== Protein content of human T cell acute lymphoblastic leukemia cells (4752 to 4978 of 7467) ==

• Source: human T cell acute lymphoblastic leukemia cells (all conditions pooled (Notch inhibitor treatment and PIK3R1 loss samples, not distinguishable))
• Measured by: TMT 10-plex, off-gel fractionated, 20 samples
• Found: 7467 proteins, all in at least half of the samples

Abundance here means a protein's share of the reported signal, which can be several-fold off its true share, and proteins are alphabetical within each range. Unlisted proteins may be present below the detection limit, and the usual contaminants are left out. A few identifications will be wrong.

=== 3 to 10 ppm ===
• ABHD12 – Lysophosphatidylserine lipase ABHD12 [Q8N2K0]
• ACP2 – Lysosomal acid phosphatase [E9PQY3]
• ACTBL2 – Beta-actin-like protein 2 [Q562R1]
• AGO3 – Protein argonaute-3 [Q9H9G7]
• AHDC1 – Transcription factor Gibbin [Q5TGY3]
• ALDH2 – Aldehyde dehydrogenase, mitochondrial [P05091]
• ALG9 – Alpha-1,2-mannosyltransferase ALG9 [Q9H6U8]
• ANKS1A – Ankyrin repeat and SAM domain-containing protein 1A [A0A3B3ISP1]
• AP5M1 – AP-5 complex subunit mu-1 [E7EQ45]
• AP5Z1 – AP-5 complex subunit zeta-1 [O43299]
• ARFRP1 – ADP-ribosylation factor-related protein 1 [Q13795]
• ARHGAP11A – Rho GTPase-activating protein 11A [Q6P4F7]
• ARHGAP26 – Rho GTPase-activating protein 26 [A0A2R8YGB3]
• ATF6 – Cyclic AMP-dependent transcription factor ATF-6 alpha [P18850]
• ATP1B1 – Sodium/potassium-transporting ATPase subunit beta-1 [P05026]
• ATXN1L – Ataxin-1-like [P0C7T5]
• BAD – Bcl2-associated agonist of cell death [Q92934]
• BARD1 – BRCA1-associated RING domain protein 1 [Q99728]
• BCL7B – B-cell CLL/lymphoma 7 protein family member B [Q9BQE9]
• BCL9 – B-cell CLL/lymphoma 9 protein [O00512]
• BLOC1S3 – Biogenesis of lysosome-related organelles complex 1 subunit 3 [Q6QNY0]
• BORCS6 – BLOC-1-related complex subunit 6 [Q96GS4]
• CAMKK1 – Calcium/calmodulin-dependent protein kinase kinase 1 [Q8N5S9]
• CARD11 – Caspase recruitment domain-containing protein 11 [Q9BXL7]
• CCDC117 – Coiled-coil domain-containing protein 117 [Q8IWD4]
• CCDC138 – Coiled-coil domain-containing protein 138 [Q96M89]
• CCDC167 – Coiled-coil domain-containing protein 167 [Q9P0B6]
• CCDC186 – Coiled-coil domain-containing protein 186 [Q7Z3E2]
• CCDC28A – Coiled-coil domain-containing protein 28A [Q8IWP9]
• CCNY – Cyclin-Y [Q8ND76]
• CDKN2C – Cyclin-dependent kinase 4 inhibitor C [P42773]
• CENPP – Centromere protein P [Q6IPU0]
• CEP152 – Centrosomal protein of 152 kDa [O94986]
• CEP89 – Centrosomal protein of 89 kDa [Q96ST8]
• CHTF8 – Chromosome transmission fidelity protein 8 homolog [P0CG13]
• CLCN3 – H(+)/Cl(-) exchange transporter 3 [P51790]
• CMC2 – COX assembly mitochondrial protein 2 homolog [Q9NRP2]
• CNOT6 – CCR4-NOT transcription complex subunit 6 [Q9ULM6]
• COX20 – Cytochrome c oxidase assembly protein COX20, mitochondrial [Q5RI15]
• CRBN – Protein cereblon [Q96SW2]
• CTIF – CBP80/20-dependent translation initiation factor [O43310]
• DAP – Death-associated protein 1 [P51397]
• DAPK1 – Death-associated protein kinase 1 [P53355]
• DAPK3 – Death-associated protein kinase 3 [O43293]
• DBF4 – Protein DBF4 homolog A [Q9UBU7]
• DCP1B – mRNA-decapping enzyme 1B [Q8IZD4]
• DDHD2 – Triacylglycerol hydrolase DDHD2 [O94830]
• DDX60 – Probable ATP-dependent RNA helicase DDX60 [Q8IY21]
• DGKE – Diacylglycerol kinase epsilon [P52429]
• DHRS7B – Dehydrogenase/reductase SDR family member 7B [A0A0C4DGQ8]
• DHX35 – Probable ATP-dependent RNA helicase DHX35 [Q9H5Z1]
• DOCK5 – Dedicator of cytokinesis protein 5 [Q9H7D0]
• DOP1B – Protein DOP1B [Q9Y3R5]
• DPH1 – 2-(3-amino-3-carboxypropyl)histidine synthase subunit 1 [Q9BZG8]
• DPH2 – 2-(3-amino-3-carboxypropyl)histidine synthase subunit 2 [Q9BQC3]
• ECSIT – Evolutionarily conserved signaling intermediate in Toll pathway, mitochondrial [Q9BQ95]
• ELMO2 – Engulfment and cell motility protein 2 [Q5JVZ5]
• EMB – Embigin [D6RDX7]
• EMC2 – ER membrane protein complex subunit 2 [Q15006]
• EMC4 – ER membrane protein complex subunit 4 [S4R329]
• EML3 – Echinoderm microtubule-associated protein-like 3 [Q32P44]
• ESCO1 – N-acetyltransferase ESCO1 [Q5FWF5]
• EXOSC4 – Exosome complex component RRP41 [Q9NPD3]
• FADS1 – Acyl-CoA (8-3)-desaturase [O60427]
• FAM169A – Soluble lamin-associated protein of 75 kDa [Q9Y6X4]
• FBXO30 – F-box only protein 30 [Q8TB52]
• FIGNL1 – Fidgetin-like protein 1 [Q6PIW4]
• FKBP7 – Peptidyl-prolyl cis-trans isomerase FKBP7 [Q9Y680]
• FMC1 – Protein FMC1 homolog [Q96HJ9]
• FNDC3A – Fibronectin type-III domain-containing protein 3A [Q9Y2H6]
• FUT8 – Alpha-(1,6)-fucosyltransferase [Q9BYC5]
• GATAD1 – GATA zinc finger domain-containing protein 1 [Q8WUU5]
• GATD1 – Glutamine amidotransferase-like class 1 domain-containing protein 1 [Q8NB37]
• GLUL – Glutamine synthetase [A0A2R8YDT1]
• GNPTAB – N-acetylglucosamine-1-phosphotransferase subunits alpha/beta [Q3T906]
• GON7 – EKC/KEOPS complex subunit GON7 [Q9BXV9]
• GRK3 – G protein-coupled receptor kinase 3 [P35626]
• GTF2H4 – General transcription factor IIH subunit 4 [Q92759]
• GTPBP3 – 5-taurinomethyluridine-[tRNA] synthase subunit GTPB3, mitochondrial [Q969Y2]
• HS1BP3 – HCLS1-binding protein 3 [Q53T59]
• HUS1 – Checkpoint protein HUS1 [O60921]
• IAH1 – Isoamyl acetate-hydrolyzing esterase 1 homolog [Q2TAA2]
• ICE2 – Little elongation complex subunit 2 [Q659A1]
• IL2RG – Cytokine receptor common subunit gamma [P31785]
• INF2 – Inverted formin-2 [A0A6Q8PGN3]
• INTS5 – Integrator complex subunit 5 [Q6P9B9]
• IQGAP3 – Ras GTPase-activating-like protein IQGAP3 [F2Z2E2]
• IRX5 – Iroquois-class homeodomain protein IRX-5 [P78411]
• ISCA1 – Iron-sulfur cluster assembly 1 homolog, mitochondrial [Q9BUE6]
• ISOC2 – Isochorismatase domain-containing protein 2 [Q96AB3]
• KCTD10 – BTB/POZ domain-containing adapter for CUL3-mediated RhoA degradation protein 3 [Q9H3F6]
• LENG1 – Leukocyte receptor cluster member 1 [Q96BZ8]
• LIN28B – Protein lin-28 homolog B [A0A1B0GVD3]
• LPXN – Leupaxin [O60711]
• LRCH1 – Leucine-rich repeat and calponin homology domain-containing protein 1 [Q9Y2L9]
• LRCH4 – Leucine-rich repeat and calponin homology domain-containing protein 4 [O75427]
• LRMP – Inositol 1,4,5-triphosphate receptor-associated 2 [F5H006]
• MAN2A1 – Alpha-mannosidase 2 [Q16706]
• MAP2 – Microtubule-associated protein 2 [P11137]
• MBP – Myelin basic protein [J3KS94]
• MCU – Calcium uniporter protein, mitochondrial [Q8NE86]
• MED19 – Mediator of RNA polymerase II transcription subunit 19 [J3KR33]
• MLLT10 – Protein AF-10 [P55197]
• MRPL20 – Large ribosomal subunit protein bL20m [Q9BYC9]
• MRPL23 – Large ribosomal subunit protein uL23m [Q16540]
• MRPS21 – Small ribosomal subunit protein bS21m [P82921]
• MSL1 – Male-specific lethal 1 homolog [Q68DK7]
• MTBP – Mdm2-binding protein [Q96DY7]
• MTCL2 – Microtubule cross-linking factor 2 [O94964]
• MTFR1 – Mitochondrial fission regulator 1 [H0YBZ4]
• MTIF2 – Translation initiation factor IF-2, mitochondrial [P46199]
• MTM1 – Myotubularin [Q13496]
• MTMR6 – Phosphatidylinositol-3,5-bisphosphate 3-phosphatase MTMR6 [Q9Y217]
• MVK – Mevalonate kinase [F5H8H2]
• NBEA – Neurobeachin [Q5T321]
• NCOA2 – Nuclear receptor coactivator 2 [Q15596]
• NDRG1 – Protein NDRG1 [Q92597]
• NDUFAF6 – NADH dehydrogenase (ubiquinone) complex I, assembly factor 6 [Q330K2]
• NDUFAF7 – Protein arginine methyltransferase NDUFAF7, mitochondrial [Q7L592]
• NFIA – Nuclear factor 1 [A0A590UK09]
• NHLRC3 – NHL repeat-containing protein 3 [Q5JS37]
• NKAP – NF-kappa-B-activating protein [Q8N5F7]
• NSD1 – Histone-lysine N-methyltransferase, H3 lysine-36 specific [Q96L73]
• NUBP1 – Cytosolic Fe-S cluster assembly factor NUBP1 [P53384]
• NUDT15 – Nucleotide triphosphate diphosphatase NUDT15 [Q9NV35]
• NUP43 – Nucleoporin Nup43 [Q8NFH3]
• OSBPL2 – Oxysterol-binding protein [A0A2R8Y690]
• OSBPL3 – Oxysterol-binding protein-related protein 3 [Q9H4L5]
• PAGR1 – PAXIP1-associated glutamate-rich protein 1 [Q9BTK6]
• PAN3 – PAN2-PAN3 deadenylation complex subunit PAN3 [Q58A45]
• PARP12 – Protein mono-ADP-ribosyltransferase PARP12 [Q9H0J9]
• PBX2 – Pre-B-cell leukemia transcription factor 2 [P40425]
• PI4K2B – Phosphatidylinositol 4-kinase type 2-beta [Q8TCG2]
• PIAS1 – E3 SUMO-protein ligase PIAS1 [O75925]
• PIGN – GPI ethanolamine phosphate transferase 1 [K7ELE1]
• PIGS – GPI-anchor transamidase component PIGS [Q96S52]
• PIP4K2C – Phosphatidylinositol 5-phosphate 4-kinase type-2 gamma [Q8TBX8]
• PIP5K1A – Phosphatidylinositol 4-phosphate 5-kinase type-1 alpha [A6PW57]
• PLBD2 – Putative phospholipase B-like 2 [Q8NHP8]
• PLCB1 – 1-phosphatidylinositol 4,5-bisphosphate phosphodiesterase [A0A087WT80]
• PMS1 – PMS1 protein homolog 1 [P54277]
• PNPLA8 – Calcium-independent phospholipase A2-gamma [A0A0C4DG51]
• POLR3D – DNA-directed RNA polymerase III subunit RPC4 [P05423]
• POM121C – Nuclear envelope pore membrane protein POM 121C [A8CG34]
• PPP2R5C – Serine/threonine-protein phosphatase 2A 56 kDa regulatory subunit gamma isoform [Q13362]
• PPP4R1 – Serine/threonine-protein phosphatase 4 regulatory subunit 1 [Q8TF05]
• PRDM8 – PR domain zinc finger protein 8 [Q9NQV8]
• PRMT7 – Protein arginine N-methyltransferase 7 [Q9NVM4]
• PSMF1 – Proteasome inhibitor PI31 subunit [Q92530]
• PTPMT1 – Phosphatidylglycerophosphatase and protein-tyrosine phosphatase 1 [Q8WUK0]
• PXK – PX domain-containing protein kinase-like protein [W5RWE6]
• RAB43 – Ras-related protein Rab-43 [Q86YS6]
• RAD51C – DNA repair protein RAD51 homolog 3 [J3QKK3]
• RBKS – Ribokinase [Q9H477]
• RBMS2 – RNA-binding motif, single-stranded-interacting protein 2 [Q15434]
• RETREG2 – Reticulophagy regulator 2 [Q8NC44]
• RIC8B – Chaperone Ric-8B [Q9NVN3]
• RING1 – E3 ubiquitin-protein ligase RING1 [Q06587]
• RNF10 – E3 ubiquitin-protein ligase RNF10 [Q8N5U6]
• RNF25 – E3 ubiquitin-protein ligase RNF25 [Q96BH1]
• RP9 – Retinitis pigmentosa 9 protein [Q8TA86]
• SDCCAG8 – Serologically defined colon cancer antigen 8 [Q86SQ7]
• SFI1 – Protein SFI1 homolog [A8K8P3]
• SFXN4 – Sideroflexin-4 [Q6P4A7]
• SINHCAF – SIN3-HDAC complex-associated factor [Q9NP50]
• SIRT6 – NAD-dependent protein deacylase sirtuin-6 [Q8N6T7]
• SLC12A7 – Solute carrier family 12 member 7 [Q9Y666]
• SLC25A46 – Mitochondrial outer membrane protein SLC25A46 [Q96AG3]
• SLC30A7 – Zinc transporter 7 [Q8NEW0]
• SLC35E1 – Solute carrier family 35 member E1 [H7C1I0]
• SLFN5 – Schlafen family member 5 [Q08AF3]
• SMAD5 – Mothers against decapentaplegic homolog 5 [Q99717]
• SMYD5 – Protein-lysine N-trimethyltransferase SMYD5 [Q6GMV2]
• SNUPN – Snurportin-1 [O95149]
• SPRYD4 – SPRY domain-containing protein 4 [Q8WW59]
• SRA1 – Steroid receptor RNA activator 1 [Q9HD15]
• SRSF8 – Serine/arginine-rich splicing factor 8 [Q9BRL6]
• STAM2 – Signal transducing adapter molecule 2 [O75886]
• STAMBPL1 – AMSH-like protease [Q96FJ0]
• STARD7 – StAR-related lipid transfer protein 7, mitochondrial [Q9NQZ5]
• STXBP1 – Syntaxin-binding protein 1 [P61764]
• SUV39H1 – Histone-lysine N-methyltransferase SUV39H1 [O43463]
• SV2A – Synaptic vesicle glycoprotein 2A [Q7L0J3]
• SVIP – Small VCP/p97-interacting protein [Q8NHG7]
• TANK – TRAF family member-associated NF-kappa-B activator [Q92844]
• TBXAS1 – HCG14925, isoform CRA_a [Q53F23]
• TDRD3 – Tudor domain-containing protein 3 [Q9H7E2]
• TFE3 – Transcription factor E3 [P19532]
• THAP11 – THAP domain-containing protein 11 [Q96EK4]
• TKFC – Triokinase/FMN cyclase [Q3LXA3]
• TMEM201 – Transmembrane protein 201 [Q5SNT2]
• TOR3A – Torsin-3A [Q9H497]
• TRAPPC9 – Trafficking protein particle complex subunit 9 [Q96Q05]
• TRIM38 – E3 ubiquitin-protein ligase TRIM38 [O00635]
• TRMT10A – tRNA methyltransferase 10 homolog A [Q8TBZ6]
• TSEN54 – tRNA-splicing endonuclease subunit Sen54 [Q7Z6J9]
• TTC26 – Intraflagellar transport protein 56 [B7Z6R6]
• TTC5 – Tetratricopeptide repeat protein 5 [Q8N0Z6]
• TTF1 – Transcription termination factor 1 [Q15361]
• TYK2 – Non-receptor tyrosine-protein kinase TYK2 [P29597]
• UBL7 – Ubiquitin-like protein 7 [Q96S82]
• UPF3A – Regulator of nonsense transcripts 3A [Q9H1J1]
• UQCC1 – Ubiquinol-cytochrome c reductase complex assembly factor 1 [Q9NVA1]
• USP25 – Ubiquitin carboxyl-terminal hydrolase 25 [Q9UHP3]
• VPS52 – Vacuolar protein sorting-associated protein 52 homolog [Q8N1B4]
• VRK2 – Serine/threonine-protein kinase VRK2 [Q86Y07]
• WDR41 – WD repeat-containing protein 41 [Q9HAD4]
• WDR83 – WD repeat domain-containing protein 83 [Q9BRX9]
• WRAP53 – Telomerase Cajal body protein 1 [Q9BUR4]
• ZBED5 – Zinc finger BED domain-containing protein 5 [Q49AG3]
• ZBTB17 – Zinc finger and BTB domain-containing protein 17 [Q13105]
• ZBTB24 – Zinc finger and BTB domain-containing protein 24 [O43167]
• ZBTB7A – Zinc finger and BTB domain-containing protein 7A [O95365]
• ZBTB9 – Zinc finger and BTB domain-containing protein 9 [Q96C00]
• ZDHHC5 – Palmitoyltransferase ZDHHC5 [Q9C0B5]
• ZFYVE19 – Abscission/NoCut checkpoint regulator [H3BRF9]
• ZMIZ1 – Zinc finger MIZ domain-containing protein 1 [Q9ULJ6]
• ZNF587 – Zinc finger protein 587 [Q96SQ5]
• ZNF592 – Zinc finger protein 592 [Q92610]
• ZNF593 – Zinc finger protein 593 [O00488]
• ZNF639 – Zinc finger protein 639 [Q9UID6]
• ZNF654 – Zinc finger protein 654 [Q8IZM8]
• ZNF658 – Zinc finger protein 658 [Q5TYW1]
• ZNF691 – Zinc finger protein 691 [Q5VV50]
• ZNF888 – Zinc finger protein 888 [P0CJ79]
• ZNF93 – Zinc finger protein 93 [P35789]
• ZRSR2 – U2 small nuclear ribonucleoprotein auxiliary factor 35 kDa subunit-related protein 2 [Q15696]